== emc-3 ER membrane protein complex subunit 3 in Caenorhabditis elegans [Q9U1X6] ==

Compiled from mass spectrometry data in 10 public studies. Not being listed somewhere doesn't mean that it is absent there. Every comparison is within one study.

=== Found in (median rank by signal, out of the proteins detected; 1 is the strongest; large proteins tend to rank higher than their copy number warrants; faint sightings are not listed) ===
* young adult — no. 1900 of 5400 (1 study)
* whole organism — no. 2000 of 5200 (2 studies, 1500 to 2500)
* larva — no. 1900 of 3300 (1 study)
* whole animal — no. 2600 of 5500 (2 studies)
* whole body — no. 3300 of 5100 (3 studies, 3100 to 3300)

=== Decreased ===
* whole adult C. elegans worms | day 5 vs day 1 of adulthood, wild type | 1.6x (n=4)

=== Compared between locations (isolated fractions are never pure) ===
* Caenorhabditis elegans | gonad vs intestine, tissue pooled from five worms | 3.5x lower (n=4)